## PRPP

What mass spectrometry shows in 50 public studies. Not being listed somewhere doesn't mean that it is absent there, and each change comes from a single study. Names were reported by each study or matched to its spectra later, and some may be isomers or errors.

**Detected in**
infected red blood cells (Plasmodium falciparum with Homo sapiens) — 8 studies
K562 cells (Homo sapiens) — 4 studies
liver (Mus musculus) — 4 studies
liver (Rattus norvegicus) — 4 studies
gastrocnemius muscle (Mus musculus) — 3 studies
brown adipose tissue (Mus musculus) — 2 studies
bone marrow-derived macrophages (Mus musculus) — 2 studies
whole animal (Caenorhabditis elegans) — 1 study
liver (Danio rerio) — 1 study
HepG2 cells (Homo sapiens) — 1 study
blood serum (Homo sapiens) — 1 study
NCI/ADR-RES cells (Homo sapiens) — 1 study
red blood cells (Homo sapiens) — 1 study
CAR T cells (Homo sapiens) — 1 study
MOLM-13 cells (Homo sapiens) — 1 study
UOK262 cells (Homo sapiens) — 1 study
A375 cells (Homo sapiens) — 1 study
MIA PaCa-2 cells (Homo sapiens) — 1 study
IMR-90 cells (Homo sapiens) — 1 study
HEK293T cells (Homo sapiens) — 1 study
NALM-6 cells (Homo sapiens) — 1 study
REH cells (Homo sapiens) — 1 study
SEM cells from CNS (Homo sapiens) — 1 study
SEM cells (Homo sapiens) — 1 study
heart (Mus musculus) — 1 study
hematopoietic stem and progenitor cells (Mus musculus) — 1 study
CD8+ T cells (Mus musculus) — 1 study
spleen and lymph node CD8+ T cells (Mus musculus) — 1 study
spleen macrophages (Mus musculus) — 1 study
liver macrophages (Mus musculus) — 1 study
MEL cells (Mus musculus) — 1 study
kidney (Mus musculus) — 1 study
spleen (Mus musculus) — 1 study
3T3-L1 cells (Mus musculus) — 1 study
T cells (Mus musculus) — 1 study
skeletal muscle (Oryctolagus cuniculus) — 1 study
infected red blood cells (Plasmodium falciparum) — 1 study
gastrocnemius muscle (Rattus norvegicus) — 1 study
heart (Rattus norvegicus) — 1 study
white adipose tissue (Rattus norvegicus) — 1 study

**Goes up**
day 7 of differentiation vs day 0, control siRNA [mouse 3T3-L1 cells]: quantified only in si-Ctr day 7 (n=3)
killed Pseudomonas aeruginosa (4 h) vs untreated [bone marrow-derived macrophages from mice]: 2.7× (n=4)
rapamycin-induced PfGNA1 knockout vs DMSO control [P. falciparum II3 gna1-3xHA-loxP parasites in infected human red blood cells, schizont stage]: 1.7× (n=4)
100 nM folic acid vs 2,000 nM folic acid (6 days) [human K562 cells cultured in RPMI]: 11× (n=4)
100 nM vs 2,000 nM folic acid, vehicle [human K562 cells]: 6.7× (n=3)
100 nM folic acid vs 2000 nM folic acid [human K562 cells]: 6.5× (n=3)
SHIN1 (1.25 uM, 48 h) vs vehicle, both in 2000 nM folic acid [human K562 cells]: 7.3× (n=3)
involution day 10 vs lactation day 10 [liver of female rats]: 1.6× (n=4)
GalNAc-siChREBP vs GalNAc-siCtrl [liver of male obese-prone CD Sprague Dawley rats fed a high-fat/high-sucrose diet]: 4.2× (n=4)
100 nM folic acid vs 2,000 nM folic acid, both with vehicle [mouse erythroleukemia (MEL) cells]: 1.7× (n=3)
100 nM folic acid vs 2000 nM folic acid, both with vehicle [mouse erythroleukemia (MEL) cells]: 2.3× (n=3)
SHIN1 (1.25 uM) vs vehicle, both in 2000 nM folic acid [mouse erythroleukemia (MEL) cells]: 6.8× (n=3)
100 nM folic acid for 1 day vs 2,000 nM folic acid [mouse erythroleukemia (MEL) cells in culture]: 1.9× (n=4)
100 nM folic acid for 2 days vs 2,000 nM folic acid [mouse erythroleukemia (MEL) cells in culture]: 6.5× (n=4)
100 nM folic acid for 4 days vs 2,000 nM folic acid [mouse erythroleukemia (MEL) cells in culture]: 4.2× (n=4)
100 nM folic acid for 6 days vs 2,000 nM folic acid [mouse erythroleukemia (MEL) cells in culture]: 2.9× (n=3)
100 nM folic acid for 8 days vs 2,000 nM folic acid [mouse erythroleukemia (MEL) cells in culture]: 2.8× (n=3)
adaptation to 25 uM cystine for 4 weeks vs control [human MiaPaCa-2 pancreatic cancer cells]: 3.3× (n=3)

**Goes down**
Idh3b siRNA vs control siRNA, day 7 of differentiation [mouse 3T3-L1 cells]: 2.6× (n=3)
vemurafenib-resistant vs parental [human A375 melanoma cells]: 3.5× (n=4)
ranolazine vs no ranolazine in vemurafenib-resistant cells [human A375 melanoma cells]: 2.2× (n=4)
MLN0128 (10x IC50, 2.5 h) vs untreated [MACS-purified trophozoite-stage Plasmodium falciparum 3D7-infected human red blood cells]: 1.6× (n=3)
atovaquone (10x IC50, 2.5 h) vs untreated [MACS-purified trophozoite-stage Plasmodium falciparum 3D7-infected human red blood cells]: 2.4× (n=3)
halofuginone (10x IC50, 2.5 h) vs no drug [purified 3D7 Plasmodium falciparum-infected human red blood cells]: 2.4× (n=3)
MMV1081413 (10x IC50, 2.5 h) vs no drug [purified 3D7 Plasmodium falciparum-infected human red blood cells]: 3.4× (n=3)
MMV1578884 (10x IC50, 2.5 h) vs no drug [purified 3D7 Plasmodium falciparum-infected human red blood cells]: 4.7× (n=3)
atovaquone (10x IC50, 2.5 h) vs no drug [MACS-purified trophozoite-stage Plasmodium falciparum 3D7 infected red blood cells]: 2.1× (n=3)
tadalafil analogue compound 33 (10x IC50, 2.5 h) vs DMSO [magnet-purified Plasmodium falciparum 3D7-infected human red blood cells]: 2× (n=3, technical repeats)
tadalafil analogue compound 35 (10x IC50, 2.5 h) vs DMSO [magnet-purified Plasmodium falciparum 3D7-infected human red blood cells]: 3.3× (n=3, technical repeats)
tadalafil analogue compound 4 (10x IC50, 2.5 h) vs DMSO [magnet-purified Plasmodium falciparum 3D7-infected human red blood cells]: 3.4× (n=3, technical repeats)
inosine vs vehicle, in 100 nM folic acid [human K562 cells]: 36× (n=3)
inosine vs vehicle, both in 2,000 nM folic acid [mouse erythroleukemia (MEL) cells]: 8.6× (n=3)
inosine vs vehicle, both in 100 nM folic acid [mouse erythroleukemia (MEL) cells]: 14× (n=3)
AICAR (500 nM) vs vehicle, both in 2000 nM folic acid [mouse erythroleukemia (MEL) cells]: 3.3× (n=3)

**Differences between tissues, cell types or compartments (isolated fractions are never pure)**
CNS vs spleen, on copper replete diet [Homo sapiens]: 2.6× higher (n=6)